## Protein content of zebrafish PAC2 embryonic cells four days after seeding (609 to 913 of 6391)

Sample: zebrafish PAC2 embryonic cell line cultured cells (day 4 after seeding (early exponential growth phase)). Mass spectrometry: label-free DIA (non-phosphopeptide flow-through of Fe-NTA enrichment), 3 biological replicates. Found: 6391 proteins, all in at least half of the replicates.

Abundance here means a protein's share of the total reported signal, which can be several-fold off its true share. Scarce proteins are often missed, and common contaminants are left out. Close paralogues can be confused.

- tmed9 Tmed9 protein [280 ppm]
- uqcrc2a Ubiquinol-cytochrome c reductase core protein 2a [280 ppm]
- plcxd3 PI-PLC X domain-containing protein 3 [280 ppm]
- fhl1a Four and a half LIM domains protein 1 [280 ppm]
- slc35d1a UDP-glucuronic acid/UDP-N-acetylgalactosamine dual transporter [280 ppm]
- acot7 palmitoyl-CoA hydrolase [280 ppm]
- g3bp1 Ras GTPase-activating protein-binding protein 1 isoform X1 [280 ppm]
- mcamb Melanoma cell adhesion molecule b isoform X1 [280 ppm]
- rps23 Small ribosomal subunit protein uS12 [280 ppm]
- chst2a Sulfotransferase [280 ppm]
- abce1 ATP-binding cassette sub-family E member 1 [280 ppm]
- capzb F-actin-capping protein subunit beta [280 ppm]
- ssr4 Translocon-associated protein subunit delta [280 ppm]
- hnrnph1l Heterogeneous nuclear ribonucleoprotein H1,-like [280 ppm]
- smu1 WD40 repeat-containing protein SMU1 [280 ppm]
- crabp2b Cellular retinoic acid-binding protein 2, b [280 ppm]
- zgc:86794 Uncharacterized protein LOC550490 [280 ppm]
- arpc1b Actin-related protein 2/3 complex subunit [280 ppm]
- actr3 Actin-related protein 3 [270 ppm]
- usp14 Ubiquitin carboxyl-terminal hydrolase [270 ppm]
- eif5 Eukaryotic translation initiation factor 5 [270 ppm]
- heatr1 HEAT repeat-containing protein 1 [270 ppm]
- tmem33 Transmembrane protein 33 [270 ppm]
- hnrnpul1l Heterogeneous nuclear ribonucleoprotein U-like protein 1 [270 ppm]
- eif3d Eukaryotic translation initiation factor 3 subunit D [270 ppm]
- gpd1l Glycerol-3-phosphate dehydrogenase 1-like protein [270 ppm]
- ddx3xb RNA helicase [270 ppm]
- A0A8M6Z144 [270 ppm]
- slc2a1b Solute carrier family 2 member 1b [270 ppm]
- surf4l Surfeit locus protein 4 [270 ppm]
- serbp1b SERPINE1 mRNA-binding protein 1 isoform X1 [270 ppm]
- atp2b1a Calcium-transporting ATPase [270 ppm]
- gfm1 Elongation factor G, mitochondrial [270 ppm]
- tes Testin [270 ppm]
- A0A8M1PRT4 [270 ppm]
- urod Uroporphyrinogen decarboxylase [270 ppm]
- eno3 Beta-enolase [270 ppm]
- dnm2a Dynamin-2 [270 ppm]
- ap1m1 AP-1 complex subunit mu-1 [270 ppm]
- rhebl1 GTP-binding protein Rheb [270 ppm]
- ebp 3-beta-hydroxysteroid-Delta(8), Delta(7)-isomerase [270 ppm]
- ctps1a CTP synthase [270 ppm]
- usp10 Ubiquitin carboxyl-terminal hydrolase [270 ppm]
- eif2a Eukaryotic translation initiation factor 2A [270 ppm]
- A0A8M1Q744 [270 ppm]
- rpl10a Large ribosomal subunit protein uL1 [270 ppm]
- lgals3b Galectin [270 ppm]
- acat1 Acetyl-CoA acetyltransferase, mitochondrial [270 ppm]
- got2a Aspartate aminotransferase, mitochondrial [270 ppm]
- sae1 SUMO-activating enzyme subunit 1 [270 ppm]
- cspg4 Chondroitin sulfate proteoglycan 4 [270 ppm]
- psmd2 26S proteasome non-ATPase regulatory subunit 2 [270 ppm]
- acad9 Complex I assembly factor ACAD9, mitochondrial [270 ppm]
- psmd12 26S proteasome non-ATPase regulatory subunit 12 [270 ppm]
- gale UDP-glucose 4-epimerase [260 ppm]
- A0A8M2BBC5 [260 ppm]
- rsu1 Ras suppressor protein 1 [260 ppm]
- ube2v1 Zgc:123326 [260 ppm]
- calr Calreticulin [260 ppm]
- vaspb Vasodilator-stimulated phosphoprotein [260 ppm]
- shmt1 Serine hydroxymethyltransferase [260 ppm]
- atp6v0cb V-type proton ATPase proteolipid subunit [260 ppm]
- kntc1 Kinetochore-associated protein 1 isoform X2 [260 ppm]
- acadl Long-chain specific acyl-CoA dehydrogenase, mitochondrial [260 ppm]
- ppp2cb Serine/threonine-protein phosphatase [260 ppm]
- stoml2 Stomatin-like protein 2, mitochondrial [260 ppm]
- epha2b receptor protein-tyrosine kinase [260 ppm]
- cdk2 cyclin-dependent kinase [260 ppm]
- rab18b Ras-related protein Rab-18-B [260 ppm]
- cyb5r3 NADH-cytochrome b5 reductase [260 ppm]
- nmt1a Glycylpeptide N-tetradecanoyltransferase [260 ppm]
- sucla2 Succinate--CoA ligase [ADP-forming] subunit beta, mitochondrial [260 ppm]
- psmc1b 26S proteasome regulatory subunit 4 [260 ppm]
- psph Phosphoserine phosphatase [260 ppm]
- arf4a ADP-ribosylation factor [250 ppm]
- smyd5 Protein-lysine N-trimethyltransferase SMYD5 [250 ppm]
- wdr43 KIAA0007-like protein [250 ppm]
- akt2 non-specific serine/threonine protein kinase [250 ppm]
- ssr1 Translocon-associated protein subunit alpha [250 ppm]
- ccn2a CCN family member 2 [250 ppm]
- arpc5a Actin-related protein 2/3 complex subunit 5 [250 ppm]
- zgc:56235 Non-selective voltage-gated ion channel VDAC3 [250 ppm]
- chd4a Chromodomain-helicase-DNA-binding protein 4a isoform X2 [250 ppm]
- copg2 Coatomer subunit gamma-2 [250 ppm]
- ppa1b inorganic diphosphatase [250 ppm]
- ahsa1b Activator of 90 kDa heat shock protein ATPase homolog 1 [250 ppm]
- eef1db Elongation factor-1, delta, b [250 ppm]
- atp6v1ba Vacuolar proton pump subunit B [250 ppm]
- scarb2a Lysosome membrane protein 2a [250 ppm]
- bcat2 Branched-chain-amino-acid aminotransferase [250 ppm]
- cct7 T-complex protein 1 subunit eta [250 ppm]
- psmb5 Proteasome subunit beta [250 ppm]
- syne1b Nesprin-1 [250 ppm]
- ldha L-lactate dehydrogenase A chain [250 ppm]
- polr2b DNA-directed RNA polymerase subunit beta [250 ppm]
- gyg1a glycogenin glucosyltransferase [250 ppm]
- ddx39ab RNA helicase [250 ppm]
- auh AU RNA-binding protein/enoyl-CoA hydratase [250 ppm]
- tpm4a Tropomyosin 4 [250 ppm]
- txndc5 Thioredoxin domain-containing protein 5 [250 ppm]
- glo1 Lactoylglutathione lyase [250 ppm]
- h1-0 H1.0 linker histone [250 ppm]
- usp7 Ubiquitin carboxyl-terminal hydrolase 7 [250 ppm]
- spra Sepiapterin reductase [250 ppm]
- syncripl Synaptotagmin binding, cytoplasmic RNA interacting protein, like isoform X3 [250 ppm]
- glud1a Glutamate dehydrogenase 1, mitochondrial [250 ppm]
- sema3e Semaphorin-3E isoform X1 [250 ppm]
- myl6 Myosin light polypeptide 6 [250 ppm]
- isoc1 Isochorismatase domain-containing protein 1 [240 ppm]
- srsf9 Serine/arginine-rich splicing factor 9 [240 ppm]
- prep Prolyl endopeptidase [240 ppm]
- gak Cyclin-G-associated kinase [240 ppm]
- cdk1 Cyclin-dependent kinase 1 [240 ppm]
- prkag1 5'-AMP-activated protein kinase subunit gamma-1 [240 ppm]
- mapk3 Mitogen-activated protein kinase [240 ppm]
- hmgb1b High mobility group box 1b [240 ppm]
- hnrnpul1 Heterogeneous nuclear ribonucleoprotein U-like 1 [240 ppm]
- abcf1 ATP-binding cassette sub-family F member 1 [240 ppm]
- snrpb Small nuclear ribonucleoprotein-associated protein [240 ppm]
- hint1 Histidine triad nucleotide-binding protein 1 [240 ppm]
- supt16h FACT complex subunit [240 ppm]
- sfxn3 Sidoreflexin [240 ppm]
- copb2 Coatomer subunit beta' [240 ppm]
- rab1ba ZRAB1B, member RAS oncogene family a [240 ppm]
- A0A8M6Z2N7 [240 ppm]
- ap1b1 AP complex subunit beta [240 ppm]
- rap1b Ras-related protein Rap-1b [240 ppm]
- cygb1 Cytoglobin-1 [240 ppm]
- gmppb Mannose-1-phosphate guanylyltransferase catalytic subunit beta [240 ppm]
- sar1b small monomeric GTPase [240 ppm]
- mtap S-methyl-5'-thioadenosine phosphorylase [240 ppm]
- srsf3b Serine/arginine-rich splicing factor 3 [240 ppm]
- ugp2b UTP--glucose-1-phosphate uridylyltransferase [240 ppm]
- pdia7 Protein disulfide-isomerase [240 ppm]
- ilf3 Interleukin enhancer-binding factor 3 homolog [240 ppm]
- aldh1l2 10-formyltetrahydrofolate dehydrogenase [240 ppm]
- hadhab Trifunctional enzyme subunit alpha, mitochondrial [240 ppm]
- plecb Plectin isoform X10 [240 ppm]
- sec61b Protein transport protein Sec61 subunit beta [240 ppm]
- rfc5 Activator 1 subunit 5 [240 ppm]
- atp5l ATP synthase subunit g [240 ppm]
- zgc:114188 Small ribosomal subunit protein eS17 [230 ppm]
- hsd17b12b Very-long-chain 3-oxoacyl-CoA reductase-B [230 ppm]
- si:dkey-121a11.3 Si:dkey-121a11.3 [230 ppm]
- poldip2 Polymerase delta-interacting protein 2 [230 ppm]
- aifm1 Apoptosis-inducing factor 1, mitochondrial [230 ppm]
- glod4 Glyoxalase domain-containing protein 4 [230 ppm]
- ctsd Cathepsin D [230 ppm]
- nomo BOS complex subunit NOMO1 [230 ppm]
- tpp1 Tripeptidyl-peptidase 1 [230 ppm]
- nifk MKI67 FHA domain-interacting nucleolar phosphoprotein [230 ppm]
- rbm4.3 RNA-binding motif protein 4.3 [230 ppm]
- A0A8M9P7F0 [230 ppm]
- mthfd1b C-1-tetrahydrofolate synthase, cytoplasmic [230 ppm]
- ddt D-dopachrome decarboxylase [230 ppm]
- taf15 TATA-binding protein-associated factor 2N isoform X2 [230 ppm]
- cyc Cytochrome c [230 ppm]
- cyfip1 Cytoplasmic FMR1-interacting protein 1 homolog [230 ppm]
- uba2 SUMO-activating enzyme subunit 2 [230 ppm]
- prmt1 type I protein arginine methyltransferase [230 ppm]
- cpsf4 Cleavage and polyadenylation specificity factor subunit 4 [230 ppm]
- sec11a Signal peptidase complex catalytic subunit SEC11 [230 ppm]
- inpp5f Phosphatidylinositide phosphatase SAC2 isoform X1 [230 ppm]
- ywhae2 14-3-3 protein epsilon [230 ppm]
- ENSBTAP00000009564 [230 ppm]
- cavin2b Caveolae-associated protein 2b [230 ppm]
- tsfm Elongation factor Ts, mitochondrial [230 ppm]
- eif4bb Eukaryotic translation initiation factor 4B [230 ppm]
- pcbd1 Pterin-4-alpha-carbinolamine dehydratase [230 ppm]
- gclc Glutamate--cysteine ligase [230 ppm]
- eml2 Echinoderm microtubule-associated protein-like 2 isoform X2 [230 ppm]
- pdha1a Pyruvate dehydrogenase E1 component subunit alpha [230 ppm]
- csrp1a Cysteine and glycine-rich protein 1 [230 ppm]
- tax1bp3 Tax1-binding protein 3 [230 ppm]
- eef1b2 Elongation factor 1-beta [230 ppm]
- myl12.1 Myosin, light chain 12, genome duplicate 1 [230 ppm]
- psmc4 26S proteasome regulatory subunit 6B [230 ppm]
- nsdhl Sterol-4-alpha-carboxylate 3-dehydrogenase, decarboxylating [230 ppm]
- capgb Macrophage-capping protein [230 ppm]
- rad23b UV excision repair protein RAD23 [230 ppm]
- bub3 Mitotic checkpoint protein BUB3 [230 ppm]
- ctnna1 Catenin alpha-1 [230 ppm]
- crkl Crk-like protein [230 ppm]
- lima1a Cytoskeleton-associated LIM domain protein [230 ppm]
- fkbp4 peptidylprolyl isomerase [230 ppm]
- rab4a Ras-related protein Rab-4A [220 ppm]
- plin3 Perilipin [220 ppm]
- znf1035 Zinc finger protein 1035 [220 ppm]
- mrto4 Ribosome assembly factor mrt4 [220 ppm]
- coro1ca Coronin-1C-A [220 ppm]
- camk2g1 calcium/calmodulin-dependent protein kinase [220 ppm]
- hspa4a Heat shock 70 kDa protein 4a [220 ppm]
- ehd3 EH domain-containing protein 3 [220 ppm]
- polr2c DNA-directed RNA polymerase II subunit RPB3 [220 ppm]
- dad1 Dolichyl-diphosphooligosaccharide--protein glycosyltransferase subunit DAD1 [220 ppm]
- prpf39 Pre-mRNA-processing factor 39 [220 ppm]
- ddi2 Protein DDI1 homolog 2 [220 ppm]
- qdpra Dihydropteridine reductase [220 ppm]
- thbs1b Thrombospondin-1 [220 ppm]
- trap1 Heat shock protein 75 kDa, mitochondrial [220 ppm]
- api5 Apoptosis inhibitor 5 [220 ppm]
- immt MICOS complex subunit MIC60 [220 ppm]
- arpc1a Actin-related protein 2/3 complex subunit [220 ppm]
- cast Calpastatin [220 ppm]
- A0A8M9P2V3 [220 ppm]
- cyfip2 Cytoplasmic FMR1-interacting protein [220 ppm]
- ddx19b RNA helicase [220 ppm]
- pgam1b Phosphoglycerate mutase [220 ppm]
- fam120c Constitutive coactivator of PPAR-gamma-like protein 2 [220 ppm]
- dhodh Dihydroorotate dehydrogenase (quinone), mitochondrial [220 ppm]
- cox4i1 Cytochrome c oxidase subunit 4 [220 ppm]
- akr1a1b alcohol dehydrogenase (NADP(+)) [220 ppm]
- A0A8M9PUQ8 [220 ppm]
- hk1 hexokinase [220 ppm]
- atp5f1c ATP synthase subunit gamma [220 ppm]
- psmb6 Proteasome subunit beta [220 ppm]
- arcn1a Coatomer subunit delta [220 ppm]
- si:ch211-204c21.1 Disabled homolog 2 [220 ppm]
- tpp2 Tripeptidyl-peptidase 2 [220 ppm]
- sf3b3 Splicing factor 3B subunit 3 [220 ppm]
- A0A8M1RKE0 [220 ppm]
- rps5 Small ribosomal subunit protein uS7 [220 ppm]
- glsb glutaminase [220 ppm]
- mta1 Metastasis-associated 1 [220 ppm]
- top2b DNA topoisomerase 2 [220 ppm]
- p4ha1b procollagen-proline 4-dioxygenase [220 ppm]
- shmt2 glycine hydroxymethyltransferase [220 ppm]
- si:dkey-6e2.2 Si:dkey-6e2.2 [220 ppm]
- psmd11b 26S proteasome non-ATPase regulatory subunit 11B [220 ppm]
- nup205 Nuclear pore complex protein Nup205 [220 ppm]
- armt1 Damage-control phosphatase ARMT1 [210 ppm]
- rps14 Small ribosomal subunit protein uS11 [210 ppm]
- ciapin1 Anamorsin [210 ppm]
- rab31 Ras-related protein Rab-31 isoform X1 [210 ppm]
- pofut1 GDP-fucose protein O-fucosyltransferase 1 [210 ppm]
- mybbp1a Myb-binding protein 1A-like protein [210 ppm]
- rbbp9 Retinoblastoma-binding protein 9 [210 ppm]
- h1-10 H1 histone family, member X [210 ppm]
- nipsnap2 Protein NipSnap homolog 2 [210 ppm]
- iqgap1 IQGAP1 protein [210 ppm]
- ddx19a RNA helicase [210 ppm]
- zgc:77262 RNA-binding protein 14 [210 ppm]
- ddc Aromatic-L-amino-acid decarboxylase [210 ppm]
- dlx3b Homeobox protein Dlx3b [210 ppm]
- gga1 ADP-ribosylation factor-binding protein GGA1 [210 ppm]
- snrnp70 U1 small nuclear ribonucleoprotein 70 kDa [210 ppm]
- glt8d1 Glycosyltransferase 8 domain-containing protein 1 [210 ppm]
- xpo1b Exportin-1 [210 ppm]
- gcat 2-amino-3-ketobutyrate coenzyme A ligase, mitochondrial [210 ppm]
- cars1 Cysteine--tRNA ligase, cytoplasmic [210 ppm]
- mcm6 DNA replication licensing factor MCM6 [210 ppm]
- nrd1b Nardilysin b (N-arginine dibasic convertase) [210 ppm]
- rab5ab small monomeric GTPase [210 ppm]
- atp6v1h V-type proton ATPase subunit H [210 ppm]
- aldh9a1a 4-trimethylaminobutyraldehyde dehydrogenase A [210 ppm]
- ergic1 Endoplasmic reticulum-Golgi intermediate compartment protein 1 [210 ppm]
- prkar1ab cAMP-dependent protein kinase type I-alpha regulatory subunit [210 ppm]
- eif3c Eukaryotic translation initiation factor 3 subunit C [210 ppm]
- xpnpep1 Xaa-Pro aminopeptidase 1 [210 ppm]
- eif3ea Eukaryotic translation initiation factor 3 subunit E-A [210 ppm]
- A0A8M9PU12 [210 ppm]
- dut Deoxyuridine 5'-triphosphate nucleotidohydrolase [210 ppm]
- hmgb2a High mobility group protein B2 [210 ppm]
- arfgap2 ADP-ribosylation factor GTPase-activating protein 2 [210 ppm]
- glrx3 Glutaredoxin 3 [210 ppm]
- rcc2 Protein RCC2 homolog [210 ppm]
- pdlim5b PDZ and LIM domain protein 5b isoform 2 [210 ppm]
- zgc:100918 Ras-related protein rab7-like [210 ppm]
- hspa8b Heat shock cognate 71 kDa protein [210 ppm]
- zmpste24 CAAX prenyl protease [210 ppm]
- wdr12 Ribosome biogenesis protein wdr12 [210 ppm]
- wars Tryptophan--tRNA ligase, cytoplasmic [210 ppm]
- get3 ATPase GET3 [210 ppm]
- csnk1a1 Casein kinase I isoform alpha [210 ppm]
- enosf1 Mitochondrial enolase superfamily member 1 [210 ppm]
- purba Purine-rich element-binding protein Ba [210 ppm]
- scfd1 Sec1 family domain-containing protein 1 [210 ppm]
- parp1 Poly [ADP-ribose] polymerase 1 [210 ppm]
- map2k2b Dual specificity mitogen-activated protein kinase kinase 2 [210 ppm]
- csk Tyrosine-protein kinase [210 ppm]
- dhx9 RNA helicase [210 ppm]
- ppp2r1bb Protein phosphatase 2 (Formerly 2A), regulatory subunit A, beta isoform [210 ppm]
- aldh6a1 Methylmalonate-semialdehyde/malonate-semialdehyde dehydrogenase [acylating], mitochondrial [210 ppm]
- tmed7 Transmembrane emp24 domain-containing protein 7 [200 ppm]
- sccpdhb Saccharopine dehydrogenase-like oxidoreductase [200 ppm]
- cnp 2',3'-cyclic-nucleotide 3'-phosphodiesterase [200 ppm]
- erap1b Aminopeptidase [200 ppm]
- rpl36 Large ribosomal subunit protein eL36 [200 ppm]
- unc119b Protein unc-119 homolog B [200 ppm]
- bub1ba Mitotic checkpoint serine/threonine-protein kinase BUB1 beta isoform X2 [200 ppm]
- atp6v1b2 Vacuolar proton pump subunit B [200 ppm]
- dpysl3 Dihydropyrimidinase-related protein 3 [200 ppm]
- eef2l2 Elongation factor 2 [200 ppm]
- sec63 Translocation protein SEC63 homolog [200 ppm]
- igf2b Insulin-like growth factor 2 [200 ppm]
- anxa11a Annexin [200 ppm]
- pfkla ATP-dependent 6-phosphofructokinase [200 ppm]
- sf3b1 Splicing factor 3B subunit 1 [200 ppm]
- colgalt1a procollagen galactosyltransferase [200 ppm]
- pdcd10b Programmed cell death protein 10-B [200 ppm]
- idh3g Isocitrate dehydrogenase [NAD] subunit, mitochondrial [200 ppm]
- itpka Kinase [200 ppm]
- eif3k Eukaryotic translation initiation factor 3 subunit K [200 ppm]
- srp54 Signal recognition particle subunit SRP54 [200 ppm]
- A0A8M2B3I4 [200 ppm]